## PF3D7_0217900, HotDog ACOT-type domain-containing protein in Plasmodium falciparum

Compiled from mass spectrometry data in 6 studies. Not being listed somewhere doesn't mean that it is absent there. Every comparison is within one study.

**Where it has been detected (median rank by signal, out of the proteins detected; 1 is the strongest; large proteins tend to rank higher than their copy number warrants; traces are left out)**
  asexual blood stage (Plasmodium falciparum with Homo sapiens): no. 610 of 5900 (1 study)
  cultured cells: no. 600 of 3800 (2 studies, 380 to 820)
  stage V gametocytes: no. 550 of 2300 (1 study)
  cultured cells (Plasmodium falciparum with Homo sapiens): no. 1100 of 2500 (1 study)
  gametocytes: no. 2700 of 4300 (1 study)

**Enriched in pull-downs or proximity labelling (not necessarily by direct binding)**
  PfSAMS-GFP-BirA pull-down vs wild-type NF54 control pull-down [streptavidin pull-downs from schizont-stage Plasmodium falciparum NF54 parasites cultured in human erythrocytes]: 2x (n=3)